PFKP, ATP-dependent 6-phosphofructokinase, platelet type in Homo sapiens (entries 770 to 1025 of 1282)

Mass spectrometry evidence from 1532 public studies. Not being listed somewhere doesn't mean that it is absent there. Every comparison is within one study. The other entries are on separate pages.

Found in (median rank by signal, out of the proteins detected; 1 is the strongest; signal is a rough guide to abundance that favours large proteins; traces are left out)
* skeletal muscle fibers — rank 1000 of 2400 (1 study)
* Huh7 cells (Homo sapiens with Severe acute respiratory syndrome coronavirus 2) — rank 1600 of 5900 (2 studies, 190 to 3100)
* sputum — rank 940 of 1900 (2 studies, 900 to 980)
* KCNR cells — rank 2000 of 8700 (1 study)
* gastric tumor tissue — rank 830 of 1500 (1 study)
* 293T cells (Homo sapiens with Severe acute respiratory syndrome coronavirus 2) — rank 1900 of 7600 (1 study)
* gingival crevicular fluid (Homo sapiens with microbial community) — rank 1100 of 2500 (1 study)
* SU-DIPGXIII cells — rank 1100 of 2600 (1 study)
* meningioma — rank 880 of 1600 (2 studies, 500 to 1200)
* EOL-1 cells — rank 1700 of 5900 (1 study)
* terminal ileum — rank 860 of 1500 (1 study)
* pluripotent stem cells — rank 1700 of 5600 (1 study)
* tonsil — rank 1300 of 3600 (2 studies, 1200 to 1500)
* bronchoalveolar lavage fluid — rank 1500 of 4600 (1 study)
* iPSC-derived microglia — rank 1600 of 4800 (4 studies, 1000 to 2700)
* soleus muscle — rank 1500 of 4700 (2 studies, 210 to 2900)
* OV231 cells — rank 1900 of 7200 (1 study)
* medulloblastoma — rank 2000 of 7700 (2 studies, 1500 to 2600)
* 293T cells — rank 1700 of 5400 (2 studies, 1600 to 1900)
* thrombus — rank 1000 of 1800 (2 studies, 600 to 1400)
* fibroblasts (Homo sapiens with Human betaherpesvirus 5) — rank 2000 of 6900 (1 study)
* pancreas — rank 1900 of 6200 (3 studies, 1100 to 2500)
* frontal lobe — rank 1300 of 3000 (1 study)
* adrenal gland — rank 1900 of 6300 (3 studies, 1500 to 2500)
* Purkinje cells — rank 1400 of 3400 (1 study)
* liver spheroids — rank 1900 of 5900 (1 study)
* Huh7 xenograft tumor (Homo sapiens with Mus musculus) — rank 1600 of 4400 (1 study)
* duodenum — rank 950 of 1500 (1 study)
* kidney organoids — rank 1500 of 3800 (2 studies, 1300 to 1800)
* Mono-Mac-6 cells — rank 1900 of 6000 (1 study)
* bone marrow — rank 1500 of 3800 (2 studies, 1100 to 2000)
* monocytes — rank 1400 of 3000 (3 studies, 780 to 2600)
* spleen — rank 1400 of 3200 (1 study)
* ReN-derived astrocytes — rank 1200 of 2300 (1 study)
* aortic valve — rank 1600 of 3800 (1 study)
* gastric tumor tissue immune cells — rank 1000 of 1600 (1 study)
* distal colon — rank 1000 of 1600 (1 study)
* anus — rank 1300 of 2600 (1 study)
* neural progenitor cells — rank 2000 of 5700 (5 studies, 910 to 2300)
* circulating osteoprogenitor cells — rank 1400 of 2900 (1 study)
* Mast97 cells — rank 2500 of 8700 (1 study)
* proximal colon — rank 1000 of 1600 (1 study)
* HCT-15 cells — rank 2100 of 5900 (2 studies, 700 to 3400)
* SK-BR-3 cells — rank 2000 of 5600 (3 studies, 160 to 2500)
* epidermis of skin equivalent — rank 1700 of 3700 (1 study)
* N/TERT-1 keratinocytes — rank 2300 of 6900 (1 study)
* LUHMES cells — rank 1900 of 4700 (2 studies)
* intermediate monocytes — rank 1800 of 4100 (1 study)
* melanoma tumor — rank 1500 of 2700 (1 study)
* PL-21 cells — rank 2200 of 5700 (1 study)
* epithelium overlying fibroblastic foci — rank 1500 of 2500 (1 study)
* rectal cancer — rank 1900 of 4000 (1 study)
* muscle-tendon tissue — rank 1600 of 3000 (1 study)
* telencephalic organoids — rank 2300 of 5900 (1 study)
* skull — rank 2000 of 4200 (2 studies, 1700 to 2200)
* MAST109 cells — rank 2800 of 8700 (1 study)
* subcutaneous adipose tissue — rank 2100 of 4800 (2 studies, 1100 to 3100)
* small airway — rank 1600 of 2600 (1 study)
* neurons — rank 2400 of 5800 (1 study)
* pluripotent stem cell-derived neurons — rank 2000 of 4100 (1 study)
* A2780 cells — rank 2700 of 7300 (3 studies, 2000 to 3300)
* skin tumor — rank 2600 of 6500 (1 study)
* urine — rank 1500 of 2300 (1 study)
* kidney tubules — rank 2300 of 5000 (1 study)
* pheochromocytoma cells — rank 2000 of 3600 (1 study)
* double-positive cells — rank 2500 of 5800 (1 study)
* skeletal muscle — rank 1700 of 2600 (4 studies, 630 to 2500)
* pelvis bone marrow — rank 2500 of 5500 (1 study)
* GP2d cells — rank 2700 of 6200 (1 study)
* skull bone marrow — rank 2300 of 4300 (1 study)
* blood neutrophils — rank 2300 of 4100 (5 studies, 1900 to 2700)
* 22Rv1 cells — rank 2700 of 5200 (7 studies, 270 to 3800)
* pelvis — rank 2800 of 5400 (1 study)
* vertebra — rank 2900 of 5700 (1 study)
* teratoma — rank 2200 of 3400 (1 study)
* HepG2 cells — rank 3100 of 6400 (12 studies, middle half 1500 to 3900)
* liver — rank 2700 of 4800 (13 studies, middle half 1800 to 3300)
* exocrine pancreas — rank 3000 of 5800 (2 studies)
* low-density neutrophils — rank 2300 of 3200 (1 study)
* mammary xenograft tumor (Homo sapiens with Mus musculus) — rank 3700 of 8300 (1 study)
* NIH:OVCAR-3 cells — rank 2900 of 4900 (1 study)
* vertebra bone marrow — rank 3000 of 5400 (1 study)
* LGG275 astrocytoma cells — rank 3000 of 5300 (1 study)

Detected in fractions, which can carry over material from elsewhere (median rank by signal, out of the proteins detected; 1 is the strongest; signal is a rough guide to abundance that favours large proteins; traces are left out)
* angular gyrus, sarkosyl-insoluble fraction — rank 20 of 7500 (1 study)
* IMR-90 cells, insoluble fraction — rank 45 of 7300 (1 study)
* HT-1197 cells, amyloid fraction — rank 33 of 1500 (1 study)
* angular gyrus, Sarkosyl-soluble fraction — rank 57 of 4000 (1 study)
* cerebral cortex, insoluble fraction — rank 34 of 1200 (1 study)
* fibroblasts, cytosol (Homo sapiens with Murine respirovirus) — rank 110 of 5900 (1 study)
* fibroblasts, cytosol — rank 120 of 6100 (1 study)
* cerebral cortex, synaptoneurosomes — rank 110 of 5400 (1 study)
* spinal cord, synaptoneurosomes — rank 120 of 5500 (1 study)
* frontal cortex, sarkosyl-insoluble fraction — rank 80 of 2100 (1 study)
* SHEP21N cells, membranes — rank 110 of 3200 (1 study)
* HUVEC, extracellular matrix deposit — rank 84 of 1700 (1 study)
* primary NK cells, extracellular vesicles — rank 100 of 1700 (1 study)
* Jurkat cells, extracellular vesicles — rank 140 of 3100 (2 studies, 94 to 180)
* U-87 MG cells, extracellular vesicles — rank 37 of 210 (1 study)
* MDA-MB-231 cells, sheddome supernatant — rank 120 of 2100 (1 study)
* frontal cortex, extracellular matrix — rank 79 of 900 (1 study)
* spinal cord, insoluble fraction — rank 73 of 690 (1 study)
* trophectoderm stem cells, extracellular vesicles — rank 130 of 2300 (1 study)
* parietal cortex, extracellular matrix — rank 70 of 590 (1 study)
* brain white matter, myelin — rank 200 of 4600 (1 study)
* KOPN-8 cells, cell surface — rank 130 of 2100 (1 study)
* MDA-MB-231 cells, cytosol — rank 190 of 4200 (1 study)
* vascular smooth muscle cells, extracellular vesicles — rank 150 of 2300 (2 studies, 140 to 160)
* trophectoderm stem cells, nanovesicles — rank 140 of 2100 (1 study)
* HUVEC, culture medium — rank 180 of 3100 (1 study)
* brain, sarkosyl-insoluble fraction — rank 160 of 2500 (1 study)
* middle frontal gyrus, membranes — rank 130 of 1700 (1 study)
* cerebral cortex, sarkosyl-insoluble fraction — rank 140 of 1800 (1 study)
* KE-37 cells, centrosomes — rank 190 of 3000 (1 study)
* HCT116 cells, extracellular vesicles — rank 150 of 1800 (1 study)
* subventricular zone, extracellular matrix — rank 94 of 700 (1 study)
* HCT116 cells, cytoplasm — rank 200 of 3000 (2 studies, 110 to 280)
* endothelial cells, soluble fraction — rank 83 of 530 (1 study)
* PNT2 cells, membranes — rank 200 of 3000 (1 study)
* brain microvascular endothelial cells, extracellular vesicles (Homo sapiens with Escherichia coli) — rank 130 of 1200 (1 study)
* PANC-1 cells, extracellular vesicles — rank 190 of 2500 (1 study)
* HEK293 cells, cytosol — rank 180 of 2200 (2 studies, 170 to 190)
* brain microvascular endothelial cells, extracellular vesicles — rank 150 of 1500 (3 studies, 120 to 170)
* umbilical vein endothelial cells, mitochondria (Homo sapiens with Acinetobacter baumannii) — rank 200 of 2600 (1 study)
* IMR-90 cells, soluble fraction — rank 330 of 7100 (1 study)
* lung cancer cell lines, culture medium — rank 250 of 4100 (1 study)
* BEL-1 cells, cell surface — rank 190 of 2300 (1 study)
* LAPC-4 cells, extracellular vesicles — rank 300 of 5600 (1 study)
* engineered vascular tissue, ECM-enriched extract (guanidine) — rank 370 of 7800 (1 study)
* hippocampus, extracellular matrix — rank 95 of 500 (1 study)
* brain microvascular endothelial cells, culture medium — rank 180 of 1700 (1 study)
* BEAS-2B cells, cytoplasm — rank 280 of 3800 (1 study)
* MDA-MB-231 cells, cell surface — rank 95 of 450 (1 study)
* white matter, extracellular vesicles — rank 270 of 3500 (1 study)
* bronchial epithelial cells, mucus — rank 290 of 4000 (1 study)
* substantia nigra pars compacta, neuromelanin granules — rank 160 of 1200 (1 study)
* SUIT-2 cells, culture medium — rank 200 of 1900 (1 study)
* BV-173 cells, cell surface — rank 230 of 2500 (1 study)
* HEK293 cells, soluble fraction — rank 310 of 4300 (1 study)
* engineered vascular tissue, soluble extract — rank 440 of 8100 (1 study)
* nasal epithelial cells, mucus — rank 300 of 4000 (1 study)
* cerebral cortex, microvessels — rank 380 of 6100 (1 study)
* ARH-77 cells, cell surface — rank 250 of 2500 (1 study)
* cerebral cortex, synaptosomes — rank 140 of 840 (1 study)
* MCF7 cells, cytosol — rank 140 of 810 (1 study)
* A549 cells, late endosomes (Homo sapiens with Influenza A virus) — rank 440 of 7200 (1 study)
* Caco-2 cells, membranes — rank 280 of 2600 (1 study)
* HEK293F cells, cytoplasm — rank 420 of 5700 (1 study)
* MDA-MB-231 cells, extracellular vesicles — rank 240 of 1900 (5 studies, 200 to 330)
* A549 cells, early endosomes (Homo sapiens with Influenza A virus) — rank 480 of 7400 (1 study)
* retina, lysis buffer extract — rank 370 of 4400 (1 study)
* hippocampus, RIPA buffer extract — rank 370 of 4200 (1 study)
* 16HBE14o- cells, microvesicles — rank 350 of 3800 (1 study)
* platelets, secretome — rank 250 of 1900 (1 study)
* MDA-MB-231 cells, exosomes — rank 130 of 530 (1 study)
* pancreatic cancer cells, culture medium — rank 210 of 1300 (1 study)
* KM12L4a cells, culture medium — rank 310 of 2700 (1 study)
* colorectal cancer cell lines, culture medium — rank 380 of 4100 (1 study)
* AsPC-1 cells, culture medium — rank 220 of 1300 (1 study)
* HEK293T cells, gel filtration complex fractions — rank 240 of 1500 (1 study)
* AMO-1 cells, cell surface — rank 310 of 2600 (3 studies, 150 to 380)
* cancer-associated fibroblasts, culture medium — rank 390 of 4100 (1 study)
* TOM-1 cells, cell surface — rank 290 of 2300 (1 study)
* RPMI 8226 cells, cell surface — rank 330 of 2900 (2 studies, 310 to 360)
* retina, extracellular vesicles — rank 220 of 1300 (1 study)
* SEM cells, cell surface — rank 310 of 2400 (1 study)
* lung fibroblasts, extracellular matrix — rank 180 of 850 (1 study)
* EBV B lymphoblastoid cells, cell surface — rank 330 of 2700 (1 study)
* HFFF-TERT fibroblasts, cell surface — rank 280 of 1900 (2 studies, 260 to 300)
* HCT116 cells, membranes — rank 360 of 3100 (2 studies, 210 to 510)
* virions (Human betaherpesvirus 5 with Homo sapiens) — rank 310 of 2300 (2 studies, 280 to 350)
* SiHa cells, cytoplasm — rank 310 of 2200 (1 study)
* MDA-MB-231 cells, culture medium — rank 340 of 2700 (3 studies, 330 to 410)
* AGS cells, extracellular vesicles (Homo sapiens with Helicobacter pylori) — rank 260 of 1600 (1 study)
* T128 cells, cell surface — rank 360 of 2800 (1 study)
* breast cancer bone metastatic cells, Dact1 condensates — rank 220 of 1100 (1 study)
* MCF10A cells, extracellular vesicles — rank 310 of 2100 (1 study)
* LoVo cells, extracellular vesicles — rank 310 of 2000 (1 study)
* RS4;11 cells, cell surface — rank 360 of 2600 (1 study)
* MCF-7 cells, extracellular vesicles — rank 330 of 2100 (3 studies, 280 to 350)
* REH cells, cell surface — rank 340 of 2300 (1 study)
* PANC-1 cells, culture medium — rank 340 of 2200 (2 studies, 240 to 440)
* pancreatic cancer cell lines, cell surface — rank 430 of 3600 (1 study)
* AC16 cells, extracellular vesicles — rank 330 of 2000 (1 study)
* L363 cells, cell surface — rank 400 of 3000 (1 study)
* NGP cells, plasma membrane — rank 550 of 5500 (1 study)
* RT4 cells, amyloid fraction — rank 270 of 1300 (1 study)
* HEK293F cells, cytosol — rank 400 of 2900 (1 study)
* iPSC-derived astrocytes, extracellular vesicles (Homo sapiens with JC polyomavirus) — rank 450 of 3600 (1 study)
* pancreatic cancer cell lines, culture medium — rank 410 of 2900 (2 studies, 350 to 460)
* platelets, extracellular vesicles — rank 210 of 810 (1 study)
* DOK cells, migrasomes — rank 360 of 2300 (1 study)
* brain microvessels, microvessels — rank 300 of 1600 (1 study)
* C91/PL cells, virions (Homo sapiens with Human T-lymphotropic virus 1) — rank 340 of 2100 (1 study)
* 16HBE14o- cells, microvesicles (Homo sapiens with Mycobacteroides abscessus) — rank 520 of 4500 (1 study)
* COLO 205 cells, extracellular vesicles — rank 360 of 2100 (1 study)
* K562 cells, NP-40-soluble fraction — rank 580 of 5400 (1 study)
* aorta, whole extract — rank 350 of 2000 (1 study)
* iPSC-derived astrocytes, extracellular vesicles — rank 480 of 3600 (1 study)
* prefrontal cortex, large extracellular vesicles — rank 260 of 1100 (1 study)
* pancreatic cancer stem cells, culture medium — rank 300 of 1400 (1 study)
* MHCC97L cells, extracellular vesicles — rank 320 of 1500 (1 study)
* HNSCC cell lines, culture medium — rank 450 of 3000 (1 study)
* naive pluripotent stem cells, chromatin — rank 620 of 5600 (1 study)
* JEG-3 cells, extracellular vesicles — rank 340 of 1600 (1 study)
* cancer-associated myofibroblasts, culture medium — rank 270 of 1000 (1 study)
* HT-29 cells, extracellular vesicles — rank 410 of 2300 (1 study)
* NBL-S cells, plasma membrane — rank 600 of 4800 (1 study)
* aorta, heparin cation exchange peak — rank 370 of 1900 (1 study)
* PC-3 cells, extracellular vesicles — rank 520 of 3600 (1 study)
* MOLM-14 cells, extracellular vesicles — rank 460 of 2800 (1 study)
* cardiac progenitor cells, extracellular vesicles — rank 280 of 1100 (1 study)
* iPSC-derived cardiac fibroblast matrix, decellularized extracellular matrix — rank 670 of 5700 (1 study)
* AGS cells, extracellular vesicles — rank 340 of 1400 (1 study)
* MIA PaCa-2 cells, soluble fraction — rank 400 of 2000 (1 study)
* HCT116 cells, nucleus — rank 490 of 2900 (2 studies, 430 to 550)
* SUP-B15 cells, cell surface — rank 440 of 2300 (1 study)
* MEG-01 cells, secretome — rank 450 of 2300 (1 study)
* trophectoderm stem cells, cell surface — rank 290 of 1000 (1 study)
* breast fibroblasts, extracellular vesicles — rank 310 of 1100 (1 study)
* KG-1a cells, SMA-resistant membranes — rank 480 of 2700 (1 study)
* HaCaT cells, cell surface — rank 310 of 1100 (1 study)
* RPE1 cells, DNA-protein cross-links — rank 450 of 2200 (1 study)
* U937 cells, culture medium — rank 440 of 2100 (1 study)
* fibroblasts, organelles — rank 780 of 6700 (1 study)
* apoptotic bodies, extracellular vesicles — rank 450 of 2200 (1 study)
* endothelial cells, extracellular vesicles — rank 320 of 1100 (1 study)
* frontal cortex, high-speed pellet — rank 320 of 1100 (1 study)
* hippocampus, lysis buffer extract — rank 660 of 4300 (1 study)
* SK-OV-3 cells, extracellular vesicles — rank 340 of 1200 (1 study)
* MDA-MB-468 cells, culture medium — rank 500 of 2400 (1 study)
* fibroblasts, organelles (Homo sapiens with Murine respirovirus) — rank 830 of 6700 (1 study)
* aorta, anion exchange late peak — rank 350 of 1200 (1 study)
* H522 cells, culture medium — rank 370 of 1300 (1 study)
* iPSC-derived cortical neurons, insoluble fraction — rank 590 of 3200 (1 study)
* Expi293F cells, extracellular vesicles — rank 560 of 2900 (1 study)
* HBEC34-KT cells, culture medium — rank 760 of 5000 (1 study)
* retina, RIPA buffer extract — rank 730 of 4600 (1 study)
* blood plasma, extracellular vesicles — rank 560 of 2700 (2 studies, 340 to 790)
* appendix, lysosome-enriched fraction — rank 510 of 2100 (1 study)
* JEG-3 cells, extracellular vesicles (Homo sapiens with Zika virus) — rank 440 of 1600 (1 study)
* MIA PaCa-2 cells, membranes — rank 530 of 2300 (1 study)
* K562 cells, lysosomal insoluble fraction — rank 660 of 3600 (1 study)
* SW480 cells, extracellular vesicles — rank 500 of 2000 (1 study)
* HCT116 cells, mitochondria — rank 590 of 2700 (1 study)
* MDS-L cells, nucleus — rank 570 of 2400 (1 study)
* ARPE-19 cells, extracellular vesicles — rank 480 of 1700 (1 study)
* IMR-5 cells, plasma membrane — rank 790 of 4500 (1 study)
* HF-TERT fibroblasts, cell surface (Homo sapiens with human cytomegalovirus) — rank 490 of 1700 (1 study)
* HCT116 cells, culture medium — rank 580 of 2400 (2 studies, 490 to 680)
* pancreatic stellate cells, cell surface — rank 500 of 1800 (1 study)
* BLaER1 cells, chromatin — rank 850 of 4800 (1 study)
* neuroblastoma xenograft, plasma membrane — rank 830 of 4400 (1 study)
* LNCaP cells, extracellular vesicles — rank 780 of 3800 (1 study)
* RPE1 cells, chromatin — rank 860 of 4600 (1 study)
* HEK293T cells, extracellular vesicles — rank 590 of 2100 (3 studies, 560 to 920)
* umbilical vein endothelial cells, mitochondria — rank 690 of 2900 (1 study)